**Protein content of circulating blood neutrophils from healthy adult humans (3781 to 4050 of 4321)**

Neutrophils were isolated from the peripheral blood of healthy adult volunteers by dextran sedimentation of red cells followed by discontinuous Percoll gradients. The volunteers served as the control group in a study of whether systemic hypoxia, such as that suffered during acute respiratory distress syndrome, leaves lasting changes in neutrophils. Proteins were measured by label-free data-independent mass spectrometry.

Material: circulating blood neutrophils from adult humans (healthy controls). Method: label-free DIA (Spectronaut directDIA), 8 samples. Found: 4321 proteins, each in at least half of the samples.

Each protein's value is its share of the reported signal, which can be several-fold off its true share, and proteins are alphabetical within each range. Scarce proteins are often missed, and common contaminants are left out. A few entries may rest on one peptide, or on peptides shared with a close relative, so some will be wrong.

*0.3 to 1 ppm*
gene	accession	protein_name
ABCB7	O75027	Iron-sulfur clusters transporter ABCB7, mitochondrial
ABCC1	P33527	Multidrug resistance-associated protein 1
AHCYL2	Q96HN2	Adenosylhomocysteinase 3
AKNA	Q7Z591	Microtubule organization protein AKNA
AMACR	Q9UHK6	Alpha-methylacyl-CoA racemase
ANKRD28	O15084	Serine/threonine-protein phosphatase 6 regulatory ankyrin repeat subunit A
APOL2	Q9BQE5	Apolipoprotein L2
ARL6IP1	Q15041	ADP-ribosylation factor-like protein 6-interacting protein 1
ARL6IP4	Q66PJ3	ADP-ribosylation factor-like protein 6-interacting protein 4
ARMC1	Q9NVT9	Armadillo repeat-containing protein 1
ATG4C	Q96DT6	Cysteine protease ATG4C
ATG9A	Q7Z3C6	Autophagy-related protein 9A
B3GAT3	O94766	Galactosylgalactosylxylosylprotein 3-beta-glucuronosyltransferase 3
BET1	O15155	BET1 homolog
BIRC6	Q9NR09	Dual E2 ubiquitin-conjugating enzyme/E3 ubiquitin-protein ligase BIRC6
BLOC1S4	Q9NUP1	Biogenesis of lysosome-related organelles complex 1 subunit 4
BTN2A1	Q7KYR7	Butyrophilin subfamily 2 member A1
C2orf76	Q3KRA6	UPF0538 protein C2orf76
C6orf120	Q7Z4R8	UPF0669 protein C6orf120
C7orf25	Q9BPX7	UPF0415 protein C7orf25
C9orf72	Q96LT7	Guanine nucleotide exchange factor C9orf72
CARD9	Q9H257	Caspase recruitment domain-containing protein 9
CCNDBP1	O95273	Cyclin-D1-binding protein 1
CD38	P28907	ADP-ribosyl cyclase/cyclic ADP-ribose hydrolase 1
CEACAM21	Q3KPI0	Cell adhesion molecule CEACAM21
CEP97	Q8IW35	Centrosomal protein of 97 kDa
CLN3	Q13286	Battenin
CLPB	Q9H078	Mitochondrial disaggregase
CNEP1R1	Q8N9A8	Nuclear envelope phosphatase-regulatory subunit 1
CNN3	Q15417	Calponin-3
CNOT10	Q9H9A5	CCR4-NOT transcription complex subunit 10
CNTRL	Q7Z7A1	Centriolin
COQ9	O75208	Ubiquinone biosynthesis protein COQ9, mitochondrial
CPD	O75976	Carboxypeptidase D
CPXM1	Q96SM3	Probable carboxypeptidase X1
CRADD	P78560	Death domain-containing protein CRADD
CXCL12	P48061	Stromal cell-derived factor 1
DHX16	O60231	Pre-mRNA-splicing factor ATP-dependent RNA helicase DHX16
DHX36	Q9H2U1	ATP-dependent DNA/RNA helicase DHX36
DNAJC17	Q9NVM6	DnaJ homolog subfamily C member 17
DNAJC19	Q96DA6	Mitochondrial import inner membrane translocase subunit TIM14
DNTTIP1	Q9H147	Deoxynucleotidyltransferase terminal-interacting protein 1
DOCK10	Q96BY6	Dedicator of cytokinesis protein 10
DOLPP1	Q86YN1	Dolichyldiphosphatase 1
ELOF1	P60002	Transcription elongation factor 1 homolog
ERGIC3	Q9Y282	Endoplasmic reticulum-Golgi intermediate compartment protein 3
FAM151B	Q6UXP7	Protein FAM151B
FBXO45	P0C2W1	F-box/SPRY domain-containing protein 1
FBXW2	Q9UKT8	F-box/WD repeat-containing protein 2
FNBP4	Q8N3X1	Formin-binding protein 4
FRY	Q5TBA9	Protein furry homolog
GGACT	Q9BVM4	Gamma-glutamylaminecyclotransferase
GLMN	Q92990	Glomulin
GRAMD1A	Q96CP6	Protein Aster-A
GTF2F1	P35269	General transcription factor IIF subunit 1
GTF3C5	Q9Y5Q8	General transcription factor 3C polypeptide 5
H2AX	P16104	Histone H2AX
HDAC4	P56524	Histone deacetylase 4
HDHD3	Q9BSH5	Haloacid dehalogenase-like hydrolase domain-containing protein 3
HLA-DRA	P01903	HLA class II histocompatibility antigen, DR alpha chain
HMSD	A8MTL9	Serpin-like protein HMSD
HOMER3	Q9NSC5	Homer protein homolog 3
HPF1	Q9NWY4	Histone PARylation factor 1
HRG	P04196	Histidine-rich glycoprotein
HSD17B8	Q92506	(3R)-3-hydroxyacyl-CoA dehydrogenase
HSDL1	Q3SXM5	Inactive hydroxysteroid dehydrogenase-like protein 1
HSPA14	Q0VDF9	Heat shock 70 kDa protein 14
HSPH1	Q92598	Heat shock protein 105 kDa
HYAL3	O43820	Hyaluronidase-3
IDNK	Q5T6J7	Probable gluconokinase
IDS	P22304	Iduronate 2-sulfatase
IFNGR1	P15260	Interferon gamma receptor 1
IGHG3	P01860	Immunoglobulin heavy constant gamma 3
IGKV2-28/IGKV2D-29/IGKV2D-30/…	A0A075B6P5	Immunoglobulin kappa variable 2-28
IGKV3D-20/IGKV3-20	A0A0C4DH25	Immunoglobulin kappa variable 3D-20
IL10RB	Q08334	Interleukin-10 receptor subunit beta
IL6R	P08887	Interleukin-6 receptor subunit alpha
ING1	Q9UK53	Inhibitor of growth protein 1
INPP5B	P32019	Type II inositol 1,4,5-trisphosphate 5-phosphatase
INTS12	Q96CB8	Integrator complex subunit 12
INTS13	Q9NVM9	Integrator complex subunit 13
INTS14	Q96SY0	Integrator complex subunit 14
IPO11	Q9UI26	Importin-11
IRF5	Q13568	Interferon regulatory factor 5
ITFG1	Q8TB96	T-cell immunomodulatory protein
ITIH4	Q14624	Inter-alpha-trypsin inhibitor heavy chain H4
JPT2	Q9H910	Jupiter microtubule associated homolog 2
KATNB1	Q9BVA0	Katanin p80 WD40 repeat-containing subunit B1
KDELR1	P24390	ER lumen protein-retaining receptor 1
KPNA7	A9QM74	Importin subunit alpha-8
KTN1	Q86UP2	Kinectin
KYAT3	Q6YP21	Kynurenine--oxoglutarate transaminase 3
LARP7	Q4G0J3	La-related protein 7
LEPROT	O15243	Leptin receptor gene-related protein
LEPROTL1	O95214	Leptin receptor overlapping transcript-like 1
LGALS12	Q96DT0	Galectin-12
LSM12	Q3MHD2	Protein LSM12
LSS	P48449	Lanosterol synthase
LYSMD2	Q8IV50	LysM and putative peptidoglycan-binding domain-containing protein 2
MAD2L1	Q13257	Mitotic spindle assembly checkpoint protein MAD2A
MAGI1	Q96QZ7	Membrane-associated guanylate kinase, WW and PDZ domain-containing protein 1
MAIP1	Q8WWC4	m-AAA protease-interacting protein 1, mitochondrial
MAP1LC3B2/MAP1LC3B	A6NCE7	Microtubule-associated protein 1 light chain 3 beta 2
MAPKAP1	Q9BPZ7	Target of rapamycin complex 2 subunit MAPKAP1
MED1	Q15648	Mediator of RNA polymerase II transcription subunit 1
MEN1	O00255	Menin
METTL14	Q9HCE5	N(6)-adenosine-methyltransferase non-catalytic subunit METTL14
MIER1	Q8N108	Mesoderm induction early response protein 1
MOB2	Q70IA6	MOB kinase activator 2
MZT2B/MZT2A	Q6NZ67	Mitotic-spindle organizing protein 2B
NAGLU	P54802	Alpha-N-acetylglucosaminidase
NDC1	Q9BTX1	Nucleoporin NDC1
NDUFA5	Q16718	NADH dehydrogenase [ubiquinone] 1 alpha subcomplex subunit 5
NDUFB6	O95139	NADH dehydrogenase [ubiquinone] 1 beta subcomplex subunit 6
NDUFB7	P17568	NADH dehydrogenase [ubiquinone] 1 beta subcomplex subunit 7
NOTCH1	P46531	Neurogenic locus notch homolog protein 1
NSUN5	Q96P11	28S rRNA (cytosine-C(5))-methyltransferase
NUDCD1	Q96RS6	NudC domain-containing protein 1
OARD1	Q9Y530	ADP-ribose glycohydrolase OARD1
OCIAD1	Q9NX40	OCIA domain-containing protein 1
ORMDL3	Q8N138	ORM1-like protein 3
OTUD6B	Q8N6M0	Deubiquitinase OTUD6B
PAPSS2	O95340	Bifunctional 3'-phosphoadenosine 5'-phosphosulfate synthase 2
PFDN5	Q99471	Prefoldin subunit 5
PGAM5	Q96HS1	Serine/threonine-protein phosphatase PGAM5, mitochondrial
PHIP	Q8WWQ0	PH-interacting protein
PICK1	Q9NRD5	PRKCA-binding protein
PIK3R5	Q8WYR1	Phosphoinositide 3-kinase regulatory subunit 5
PLOD1	Q02809	Procollagen-lysine,2-oxoglutarate 5-dioxygenase 1
PMF1	Q6P1K2	Polyamine-modulated factor 1
PPAT	Q06203	Amidophosphoribosyltransferase
PPIF	P30405	Peptidyl-prolyl cis-trans isomerase F, mitochondrial
PPP2R5B	Q15173	Serine/threonine-protein phosphatase 2A 56 kDa regulatory subunit beta isoform
PRF1	P14222	Perforin-1
PRKRIP1	Q9H875	PRKR-interacting protein 1
PRXL2A	Q9BRX8	Peroxiredoxin-like 2A
RABEP1	Q15276	Rab GTPase-binding effector protein 1
RBP4	P02753	Retinol-binding protein 4
RCHY1	Q96PM5	RING finger and CHY zinc finger domain-containing protein 1
RFX1	P22670	MHC class II regulatory factor RFX1
RGS2	P41220	Regulator of G-protein signaling 2
RMND1	Q9NWS8	Required for meiotic nuclear division protein 1 homolog
RNF123	Q5XPI4	E3 ubiquitin-protein ligase RNF123
RNF170	Q96K19	E3 ubiquitin-protein ligase RNF170
ROMO1	P60602	Reactive oxygen species modulator 1
RUNX3	Q13761	Runt-related transcription factor 3
RWDD1	Q9H446	RWD domain-containing protein 1
SAP30BP	Q9UHR5	SAP30-binding protein
SCAF11	Q99590	Protein SCAF11
SDF2	Q99470	Stromal cell-derived factor 2
SEC23B	Q15437	Protein transport protein Sec23B
SETD3	Q86TU7	Actin-histidine N-methyltransferase
SFXN2	Q96NB2	Sideroflexin-2
SGK3	Q96BR1	Serine/threonine-protein kinase Sgk3
SIGLEC8	Q9NYZ4	Sialic acid-binding Ig-like lectin 8
SIGMAR1	Q99720	Sigma non-opioid intracellular receptor 1
SIRPB2	Q5JXA9	Signal-regulatory protein beta-2
SLC25A51	Q9H1U9	Mitochondrial nicotinamide adenine dinucleotide transporter SLC25A51
SLC35B1	P78383	Solute carrier family 35 member B1
SMAD4	Q13485	Mothers against decapentaplegic homolog 4
SNTB2	Q13425	Beta-2-syntrophin
SNX20	Q7Z614	Sorting nexin-20
SOAT1	P35610	Sterol O-acyltransferase 1
SPG11	Q96JI7	Spatacsin
SPRYD7	Q5W111	SPRY domain-containing protein 7
STK11IP	Q8N1F8	Serine/threonine-protein kinase 11-interacting protein
STX10	O60499	Syntaxin-10
TAB2	Q9NYJ8	TGF-beta-activated kinase 1 and MAP3K7-binding protein 2
TAF9/TAF9B	Q16594	Transcription initiation factor TFIID subunit 9
TBC1D10A	Q9BXI6	TBC1 domain family member 10A
TBC1D23	Q9NUY8	TBC1 domain family member 23
TECPR1	Q7Z6L1	Tectonin beta-propeller repeat-containing protein 1
TEX10	Q9NXF1	Testis-expressed protein 10
THOC1	Q96FV9	THO complex subunit 1
THOC6	Q86W42	THO complex subunit 6
THTPA	Q9BU02	Thiamine-triphosphatase
TMA16	Q96EY4	Translation machinery-associated protein 16
TMED1	Q13445	Transmembrane emp24 domain-containing protein 1
TMED3	Q9Y3Q3	Transmembrane emp24 domain-containing protein 3
TMEM165	Q9HC07	Putative divalent cation/proton antiporter TMEM165
TMEM209	Q96SK2	Transmembrane protein 209
TMEM254	Q8TBM7	Transmembrane protein 254
TMLHE	Q9NVH6	Trimethyllysine dioxygenase, mitochondrial
TNFSF10	P50591	Tumor necrosis factor ligand superfamily member 10
TRIP13	Q15645	Pachytene checkpoint protein 2 homolog
TSC2	P49815	Tuberin
TUBGCP4	Q9UGJ1	Gamma-tubulin complex component 4
UBAC1	Q9BSL1	Ubiquitin-associated domain-containing protein 1
UBAP1	Q9NZ09	Ubiquitin-associated protein 1
UBE2G1	P62253	Ubiquitin-conjugating enzyme E2 G1
UIMC1	Q96RL1	BRCA1-A complex subunit RAP80
UQCRH	P07919	Cytochrome b-c1 complex subunit 6, mitochondrial
USF1/USF2	P22415	Upstream stimulatory factor 1
VEZF1	Q14119	Vascular endothelial zinc finger 1
WDR18	Q9BV38	WD repeat-containing protein 18
YIPF3	Q9GZM5	Protein YIPF3
YIPF4	Q9BSR8	Protein YIPF4
ZDHHC17	Q8IUH5	Palmitoyltransferase ZDHHC17
ZFAND2B	Q8WV99	AN1-type zinc finger protein 2B
ZNF143	P52747	Zinc finger protein 143
ZNF326	Q5BKZ1	DBIRD complex subunit ZNF326
ZNF438	Q7Z4V0	Zinc finger protein 438

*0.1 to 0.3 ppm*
gene	accession	name
AAGAB	Q6PD74	Alpha- and gamma-adaptin-binding protein p34
ACOX3	O15254	Peroxisomal acyl-coenzyme A oxidase 3
ASNS	P08243	Asparagine synthetase [glutamine-hydrolyzing]
ATG16L1	Q676U5	Autophagy-related protein 16-1
C16orf54	Q6UWD8	Transmembrane protein C16orf54
C5AR2	Q9P296	C5a anaphylatoxin chemotactic receptor 2
CMTR1	Q8N1G2	Cap-specific mRNA (nucleoside-2'-O-)-methyltransferase 1
COG1	Q8WTW3	Conserved oligomeric Golgi complex subunit 1
COX20	Q5RI15	Cytochrome c oxidase assembly protein COX20, mitochondrial
CRTC2	Q53ET0	CREB-regulated transcription coactivator 2
CYFIP1	Q7L576	Cytoplasmic FMR1-interacting protein 1
DCUN1D5	Q9BTE7	DCN1-like protein 5
DMAC2L	Q99766	ATP synthase subunit s, mitochondrial
EIF2B5	Q13144	Translation initiation factor eIF2B subunit epsilon
EMC10	Q5UCC4	ER membrane protein complex subunit 10
EMSY	Q7Z589	BRCA2-interacting transcriptional repressor EMSY
F5	P12259	Coagulation factor V
FGGY	Q96C11	FGGY carbohydrate kinase domain-containing protein
FLCN	Q8NFG4	Folliculin
FMR1	Q06787	Fragile X messenger ribonucleoprotein 1
GLCCI1	Q86VQ1	Glucocorticoid-induced transcript 1 protein
GNL1	P36915	Guanine nucleotide-binding protein-like 1
HERC3	Q15034	Probable E3 ubiquitin-protein ligase HERC3
HSPBP1	Q9NZL4	Hsp70-binding protein 1
IDH3G	P51553	Isocitrate dehydrogenase [NAD] subunit gamma, mitochondrial
JMJD7	P0C870	Bifunctional peptidase and (3S)-lysyl hydroxylase JMJD7
KDM1B	Q8NB78	Lysine-specific histone demethylase 2
LRWD1	Q9UFC0	Leucine-rich repeat and WD repeat-containing protein 1
MALT1	Q9UDY8	Mucosa-associated lymphoid tissue lymphoma translocation protein 1
MBLAC2	Q68D91	Acyl-coenzyme A thioesterase MBLAC2
MIEN1	Q9BRT3	Migration and invasion enhancer 1
MLF2	Q15773	Myeloid leukemia factor 2
MMUT	P22033	Methylmalonyl-CoA mutase, mitochondrial
MT-CO3	P00414	Cytochrome c oxidase subunit 3
NCF1C	A8MVU1	Putative neutrophil cytosol factor 1C
NDOR1	Q9UHB4	NADPH-dependent diflavin oxidoreductase 1
NTMT1	Q9BV86	N-terminal Xaa-Pro-Lys N-methyltransferase 1
PDK1	Q15118	[Pyruvate dehydrogenase (acetyl-transferring)] kinase isozyme 1, mitochondrial
PIGN	O95427	GPI ethanolamine phosphate transferase 1
PSME4	Q14997	Proteasome activator complex subunit 4
RABGGTB	P53611	Geranylgeranyl transferase type-2 subunit beta
RANBP9	Q96S59	Ran-binding protein 9
RAPGEF2	Q9Y4G8	Rap guanine nucleotide exchange factor 2
REV3L	O60673	DNA polymerase zeta catalytic subunit
RFC1	P35251	Replication factor C subunit 1
RFFL	Q8WZ73	E3 ubiquitin-protein ligase rififylin
SAAL1	Q96ER3	Protein SAAL1
SAT2	Q96F10	Thialysine N-epsilon-acetyltransferase
SEC24D	O94855	Protein transport protein Sec24D
SEPHS2	Q99611	Selenide, water dikinase 2
SEPTIN11	Q9NVA2	Septin-11
SFT2D1	Q8WV19	Vesicle transport protein SFT2A
SHFL	Q9NUL5	Shiftless antiviral inhibitor of ribosomal frameshifting protein
SLC25A35	Q3KQZ1	Solute carrier family 25 member 35
SNX4	O95219	Sorting nexin-4
STX16	O14662	Syntaxin-16
SUPT3H	O75486	Transcription initiation protein SPT3 homolog
SYF2	O95926	Pre-mRNA-splicing factor SYF2
TAF6	P49848	Transcription initiation factor TFIID subunit 6
TCP11L1	Q9NUJ3	T-complex protein 11-like protein 1
TDRD7	Q8NHU6	Tudor domain-containing protein 7
TGOLN2	O43493	Trans-Golgi network integral membrane protein 2
TMEM258	P61165	Dolichyl-diphosphooligosaccharide--protein glycosyltransferase subunit TMEM258
TTC7B	Q86TV6	Tetratricopeptide repeat protein 7B
USP19	O94966	Ubiquitin carboxyl-terminal hydrolase 19
XIAP	P98170	E3 ubiquitin-protein ligase XIAP
ZBED1	O96006	E3 SUMO-protein ligase ZBED1
ZFAND1	Q8TCF1	AN1-type zinc finger protein 1